# Cricetulus griseus I79_013410 (Apoptotic chromatin condensation inducer in the nucleus) [G3HRE2]

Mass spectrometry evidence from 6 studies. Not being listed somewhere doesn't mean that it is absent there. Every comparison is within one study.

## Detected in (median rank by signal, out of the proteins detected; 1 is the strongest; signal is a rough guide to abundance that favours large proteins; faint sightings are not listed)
  CHO-K1GS cells | #380 of 4700 (1 study)
  CHO-K1 cells | #700 of 3700 (4 studies, 320 to 1200)
  CHO cells | #550 of 1100 (1 study)

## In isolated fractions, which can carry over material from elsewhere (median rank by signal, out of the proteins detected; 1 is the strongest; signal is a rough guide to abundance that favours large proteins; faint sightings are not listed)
  CHO cells, subcellular fractions pooled | #1200 of 4600 (1 study)

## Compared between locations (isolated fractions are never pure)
  small extracellular vesicles vs soluble host cell protein, late death phase [Cricetulus griseus CHO-K1 cells]: quantified only in HCP late death (n=2)